Zinc finger protein GLIS2 (Glis2) in Mus musculus

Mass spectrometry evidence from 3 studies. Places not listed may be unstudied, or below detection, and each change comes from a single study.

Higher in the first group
brain of C57BL/6J mice | 4 weeks vs 1 week of age | 2.1× (n=9)

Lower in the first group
peptidisc membrane protein library from liver of mice | high-fat diet with ethanol in drinking water vs untreated | 1.8× (n=3)
spleen of C57BL/6J mice | 4 weeks vs 1 week of age | 1.9× (n=10)

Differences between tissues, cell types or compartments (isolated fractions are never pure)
Mus musculus membranes | lung vs liver | 2.8× lower (n=3)

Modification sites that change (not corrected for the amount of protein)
Y304 phosphotyrosine (Q8VDL9): mouse NMuMG mammary epithelial cells stably expressing the indicated construct | Fgfr2 lacking exon 18 vs full-length Fgfr2 | quantified only in Fgfr2-FL (n=3)